# ADGRL2, Adhesion G protein-coupled receptor L2, Sus scrofa

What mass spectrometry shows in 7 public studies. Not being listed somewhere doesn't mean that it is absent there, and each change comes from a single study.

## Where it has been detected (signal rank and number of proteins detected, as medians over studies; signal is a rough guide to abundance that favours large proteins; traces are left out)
* anterior pituitary cells; no. 590 of 6400 (1 study)
* lung; no. 2500 of 4600 (1 study)
* granulosa cells; no. 2900 of 4300 (1 study)
* pituitary gland; no. 3500 of 6400 (1 study)
* lung; no. 3800 of 6100 (1 study)
* pancreas; no. 4200 of 6900 (1 study)
* pancreatic ductal organoids; no. 5000 of 8300 (1 study)